**VPS41 – Vacuolar protein sorting-associated protein 41 homolog, Homo sapiens (entries 1 to 199 of 398)**

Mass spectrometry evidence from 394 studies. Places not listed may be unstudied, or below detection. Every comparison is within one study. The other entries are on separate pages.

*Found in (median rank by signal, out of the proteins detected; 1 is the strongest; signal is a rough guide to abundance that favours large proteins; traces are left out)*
- tonsil — #530 of 5000 (1 study)
- OVCAR-8 cells — #610 of 6000 (1 study)
- renal proximal tubular epithelial cells — #910 of 7500 (1 study)
- renal proximal tubular epithelial cells (Homo sapiens with BK polyomavirus) — #940 of 7500 (1 study)
- blood outgrowth endothelial cells — #1400 of 8300 (1 study)
- lung endothelial cells — #1400 of 8500 (1 study)
- HFFF2 cells — #1300 of 6700 (1 study)
- kidney endothelial cells — #1500 of 8500 (1 study)
- liver endothelial cells — #1500 of 8400 (1 study)
- cardiac endothelial cells — #1500 of 8400 (1 study)
- aortic endothelial cells — #1500 of 8600 (1 study)
- brain endothelial cells — #1500 of 8500 (1 study)
- HFFF-TERT fibroblasts (Homo sapiens with human cytomegalovirus) — #1200 of 5800 (1 study)
- MEL202 R625G-DEG cells — #1500 of 7900 (1 study)
- TEX cells — #1400 of 6800 (1 study)
- coronary artery smooth muscle cells — #1100 of 4000 (1 study)
- HFFF2 cells (Homo sapiens with Human betaherpesvirus 5) — #1500 of 6800 (1 study)
- endothelial colony forming cells — #1700 of 8300 (1 study)
- HFFF-TERT fibroblasts (Homo sapiens with Human betaherpesvirus 5) — #1500 of 7000 (2 studies, 1400 to 1700)
- urothelial cells — #1600 of 7500 (1 study)
- MelJuSo cells — #1500 of 6700 (1 study)
- urothelial cells (Homo sapiens with BK polyomavirus) — #1600 of 7500 (1 study)
- skin-derived mast cells — #1300 of 4100 (1 study)
- fibroblasts (Homo sapiens with human cytomegalovirus) — #1700 of 6600 (1 study)
- organotypic epidermis — #1700 of 6700 (1 study)
- OPM-2 cells — #1900 of 8100 (1 study)
- iPSC-derived microglia — #1800 of 6700 (2 studies, 1500 to 2200)
- kidney tubular epithelial cells — #2100 of 9200 (1 study)
- SK-BR-3 cells — #1700 of 5600 (1 study)
- synovial membrane — #1900 of 7000 (1 study)
- fibroblasts (Homo sapiens with Human betaherpesvirus 5) — #1900 of 6900 (1 study)
- MRC-5 cells — #1800 of 5900 (1 study)
- white matter — #2100 of 6900 (1 study)
- MRC-5 cells (Homo sapiens with Simian adenovirus Y25 with Severe acute respiratory syndrome coronavirus 2) — #1900 of 5900 (1 study)
- iPSC-derived macrophages — #1800 of 5300 (3 studies, 1700 to 2400)
- germinal vesicle oocytes — #2000 of 6000 (1 study)
- myospheres — #1300 of 2500 (1 study)
- A-498 cells — #2300 of 7400 (1 study)
- THP-1 macrophages (Homo sapiens with Vaccinia virus) — #2300 of 7200 (1 study)
- cancer cell lines — #2300 of 7300 (1 study)
- retinal pigment epithelium — #2300 of 7100 (1 study)
- TIG-3 cells — #2200 of 6700 (1 study)
- SCaBER cells — #2000 of 5400 (1 study)
- OCI-Ly1 cells — #2500 of 7900 (1 study)
- metastatic pancreatic ductal adenocarcinoma tumor — #2300 of 7000 (1 study)
- 2-cell embryo — #2200 of 6100 (1 study)
- fibroblasts (Homo sapiens with Murine respirovirus) — #2400 of 7300 (1 study)
- fibroblasts — #2500 of 7300 (3 studies, 1800 to 4800)
- skin organoid epidermis — #2400 of 7100 (1 study)
- placenta barrier model — #2400 of 7000 (1 study)
- Tig120 fibroblasts — #1700 of 3500 (1 study)
- blood platelets — #1800 of 3700 (2 studies, 1500 to 2000)
- THP-1 macrophages — #2200 of 5600 (3 studies, 1700 to 2300)
- microglia — #2500 of 7200 (1 study)
- blood neutrophils — #1800 of 3800 (7 studies, 1400 to 2400)
- monocyte-derived macrophages — #2100 of 5000 (6 studies, 1100 to 3100)
- mesenchymal stem cells — #2500 of 6900 (2 studies, 2400 to 2500)
- low-grade serous ovarian cancer cells — #1800 of 3400 (1 study)
- MDA-MB-231-LM2 cells — #2300 of 5600 (1 study)
- osteoblasts — #2600 of 7100 (1 study)
- heart left ventricle — #2500 of 6800 (2 studies, 2300 to 2800)
- D283 Med cells — #3000 of 9600 (1 study)
- subcutaneous adipose tissue — #2000 of 3900 (1 study)
- cultured breast cell line — #2600 of 6900 (1 study)
- hepatic stellate cells — #2600 of 6400 (1 study)
- dermal microvascular endothelial cells — #2600 of 6500 (1 study)
- head and neck squamous cell carcinoma tumor — #3100 of 9200 (1 study)
- mesangial cells — #2700 of 6800 (1 study)
- K029A cells — #2700 of 6600 (1 study)
- CD4+ CAR-T cells — #2300 of 5100 (1 study)
- colon cancer cells — #2600 of 6100 (1 study)
- induced neurons — #2900 of 7600 (3 studies, 2200 to 3100)
- cultured adipocytes — #2600 of 6000 (1 study)
- differentiated neurons — #1900 of 3200 (1 study)
- midbrain organoids — #2700 of 6300 (1 study)
- HUVEC — #3000 of 7500 (4 studies, 1500 to 5000)
- MUTZ-3 cells — #2200 of 4200 (1 study)
- mature monocyte-derived dendritic cells — #2100 of 3800 (1 study)
- T47D cells — #2700 of 5900 (3 studies, 990 to 3800)
- iPSC-derived cortical neurons — #2400 of 4600 (1 study)
- Ewing sarcoma cells — #3000 of 7300 (1 study)
- differentiated neural progenitor cells — #2700 of 5900 (1 study)
- prefrontal cortex — #3200 of 8500 (1 study)
- pericytes — #2800 of 6500 (1 study)
- platelets — #2200 of 3800 (2 studies, 1900 to 2400)
- sperm — #2900 of 6800 (2 studies, 2600 to 3200)
- macrophages — #2200 of 3900 (1 study)
- JeKo-1 cells — #2700 of 5500 (1 study)
- Huh7 cells (Homo sapiens with MERS coronavirus) — #3000 of 6900 (1 study)
- neutrophils — #2000 of 3100 (4 studies, 1000 to 2200)
- adrenal gland — #2900 of 6300 (1 study)
- GAMG cells — #3000 of 7000 (2 studies, 2400 to 3600)
- monocytes (Homo sapiens with Zika virus) — #2000 of 2800 (1 study)
- NALM-6 cells — #3300 of 8100 (1 study)
- iPSC-derived astrocytes (Homo sapiens with JC polyomavirus) — #3200 of 7600 (1 study)
- 1BR3-hTERT cells — #3200 of 7400 (1 study)
- CD34+ hematopoietic stem/progenitor cells — #3100 of 7000 (1 study)
- glioblastoma cells — #3500 of 8700 (2 studies, 2400 to 4600)
- monocyte-derived mature dendritic cells — #2300 of 3900 (1 study)
- BT-549 cells — #3200 of 7200 (2 studies, 3000 to 3400)
- iPSC-derived endothelial cells — #3100 of 6700 (1 study)
- LS1034 cells — #3400 of 7900 (1 study)
- HFFF-TERT fibroblasts — #3200 of 6900 (2 studies, 3100 to 3300)
- monocytes — #2200 of 3100 (2 studies, 2000 to 2300)
- cerebral organoids — #2800 of 5100 (2 studies, 300 to 5200)
- bone marrow mesenchymal stem cells — #3200 of 7100 (1 study)
- valve interstitial cells — #3400 of 7600 (1 study)
- blastocyst — #2900 of 5800 (1 study)
- cervical squamous cell carcinoma cells — #3100 of 6300 (1 study)
- mature monocyte-derived dendritic cells (Homo sapiens with human herpesvirus 2) — #2400 of 3800 (1 study)
- iPSC-derived dopaminergic neurons — #3700 of 8800 (1 study)
- stem cell-derived cerebral organoids — #2900 of 5600 (1 study)
- DAOY cells — #3300 of 7000 (1 study)
- umbilical vein endothelial cells — #3000 of 5900 (2 studies, 2400 to 3600)
- peripheral blood mononuclear cells — #3100 of 6300 (3 studies, 2300 to 4000)
- HFFF-TERT fibroblasts (Homo sapiens with Vaccinia virus) — #3300 of 6900 (2 studies, 3300 to 3400)
- pericytes (Homo sapiens with Human immunodeficiency virus 1 with Severe acute respiratory syndrome coronavirus 2) — #3200 of 6500 (1 study)
- Hs 578T cells — #3000 of 5500 (1 study)
- OV81.2 cells — #3400 of 7200 (1 study)
- MDA-MB-468 cells — #3600 of 8200 (2 studies, 2400 to 4900)
- iPSC-derived neurons — #3400 of 6900 (5 studies, 1800 to 5300)
- monocyte-derived mature dendritic cells (Homo sapiens with Human alphaherpesvirus 2) — #2500 of 3900 (1 study)
- 1321N1 cells — #4200 of 11000 (1 study)
- GSC456 glioblastoma stem cells — #3400 of 7000 (1 study)
- lung — #4000 of 9800 (2 studies, 3700 to 4400)
- Huh7 cells — #3800 of 8900 (2 studies, 2900 to 4800)
- pericytes (Homo sapiens with Severe acute respiratory syndrome coronavirus 2) — #3300 of 6500 (1 study)
- JJN-3 cells — #3800 of 8400 (1 study)
- TT cells — #3700 of 8100 (1 study)
- bronchial epithelial cells — #3000 of 5500 (1 study)
- substantia nigra — #2900 of 5000 (2 studies, 2500 to 3300)
- iPSC-derived astrocytes — #3400 of 6800 (3 studies, 2600 to 4300)
- dermal fibroblasts — #3200 of 5900 (5 studies, 1400 to 3700)
- Ewing sarcoma xenograft tumors (Homo sapiens with Mus musculus) — #3100 of 5600 (1 study)
- giant cell tumor of bone cells — #3500 of 7000 (1 study)
- LM2 cells — #3600 of 7400 (1 study)
- lentoid bodies — #3900 of 8700 (1 study)
- perirhinal cortex — #3000 of 4900 (1 study)
- bronchial epithelial cells (Homo sapiens with Severe acute respiratory syndrome-related coronavirus) — #3100 of 5400 (1 study)
- soleus muscle — #3200 of 5800 (1 study)
- K562 cells — #3700 of 7600 (10 studies, middle half 2900 to 4500)
- foreskin fibroblasts — #3600 of 7200 (1 study)
- LP-1 cells — #3800 of 8100 (1 study)
- pancreatic neuroendocrine neoplasm — #3600 of 7000 (1 study)
- intermediate monocytes — #2700 of 4100 (1 study)
- PC-3 cells — #3300 of 6000 (6 studies, 1900 to 3600)
- NCI-H1568 cells — #3600 of 7200 (1 study)
- NB4 cells — #2700 of 3800 (1 study)
- ovarian tumor — #3400 of 6400 (1 study)
- iPSC-derived myoblasts — #3300 of 5700 (1 study)
- U-87 MG cells — #3800 of 7900 (2 studies, 3600 to 4000)
- pancreatic tumor — #3900 of 8200 (2 studies, 3400 to 4500)
- bronchial epithelial cells (Homo sapiens with Severe acute respiratory syndrome coronavirus 2) — #3200 of 5400 (1 study)
- SH-SY5Y cells — #3800 of 7500 (10 studies, middle half 2800 to 4800)
- melanoma — #3700 of 7400 (2 studies, 2900 to 4600)
- left ventricle — #3600 of 6700 (2 studies, 3000 to 4200)
- A549 cells (Homo sapiens with Influenza A virus) — #4100 of 8800 (2 studies, 3100 to 5100)
- SK-MEL-28 cells — #4600 of 11000 (1 study)
- PANC-1 cells — #3700 of 7200 (4 studies, 2400 to 4600)
- cancer-associated fibroblasts — #3600 of 6700 (2 studies, 3000 to 4100)
- iPSC-derived neural cells — #4000 of 8300 (1 study)
- MIA PaCa-2 cells — #3400 of 6000 (2 studies, 2900 to 3900)
- A375 cells — #4000 of 8100 (3 studies, 3800 to 5100)
- osteosarcoma cells — #3700 of 7100 (1 study)
- MDA-MB-231 cells — #3800 of 7300 (6 studies, 2300 to 5200)
- Ramos cells — #3600 of 6700 (2 studies, 3400 to 3900)
- trophectoderm-like cells — #4100 of 8600 (1 study)
- NB1 cells — #4100 of 8300 (2 studies, 2600 to 5500)
- myocardium — #3500 of 6000 (1 study)
- PL-21 cells — #3400 of 5700 (1 study)
- HEK293 Flp-In cells — #4100 of 8400 (1 study)
- NCI-H929 cells — #4100 of 8500 (1 study)
- U2OS cells — #3900 of 7600 (7 studies, 3100 to 5200)
- U1 cells (Homo sapiens with Human immunodeficiency virus 1) — #3600 of 6400 (1 study)
- Flp-In T-REx 293 cells — #4100 of 8300 (1 study)
- U251 cells — #3300 of 5400 (1 study)
- Huh7 cells (Homo sapiens with SARS coronavirus) — #3600 of 6500 (1 study)
- anterior lens capsule — #3300 of 5500 (1 study)
- hTERT RPE-1 cells — #4000 of 7800 (2 studies, 3200 to 4800)
- hESC-derived organoids — #3800 of 7200 (1 study)
- LPS141 cells — #4100 of 8200 (1 study)
- glioma stem cells — #4200 of 8500 (2 studies, 3300 to 5100)
- BT-474 cells — #3600 of 6100 (3 studies, 1500 to 5200)
- THP-1 cells — #3500 of 6000 (3 studies, 3000 to 3600)
- VCaP cells — #3900 of 7100 (1 study)
- lymphoma cell lines — #4400 of 9100 (1 study)
- entorhinal cortex — #3200 of 4800 (1 study)
- craniopharyngioma — #3300 of 5300 (1 study)
- skeletal muscle — #3300 of 5100 (1 study)
- CA1 region of hippocampus — #3400 of 5300 (1 study)
- U937 cells — #3800 of 6800 (2 studies, 3400 to 4300)
- lung microvascular endothelial cells — #3200 of 4600 (1 study)
- embryonic stem cells — #4500 of 9300 (2 studies, 3800 to 5200)
- kidney — #3800 of 6400 (1 study)
- AML blasts — #3300 of 5000 (1 study)
- A431 cells — #4200 of 8000 (2 studies, 3400 to 5000)
- T-ALL cells — #4100 of 7500 (1 study)
- IMR-90 cells — #4100 of 7500 (1 study)
- skin — #3400 of 5200 (1 study)